## Gamma-glutamyl phosphate reductase (proA) in Enterococcus faecalis

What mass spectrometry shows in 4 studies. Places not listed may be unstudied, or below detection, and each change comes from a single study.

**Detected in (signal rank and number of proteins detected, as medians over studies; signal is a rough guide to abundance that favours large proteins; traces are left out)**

• biofilm (Proteus mirabilis with Enterococcus faecalis) | rank 940 of 5000 (1 study)
• cultured cells | rank 900 of 1700 (2 studies, 620 to 1200)

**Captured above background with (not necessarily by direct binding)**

• probe A-PM-P1 50 µM vs DMSO [probe-labelled Enterococcus faecalis V583 cells, avidin pull-down]: 2.2× (n=3)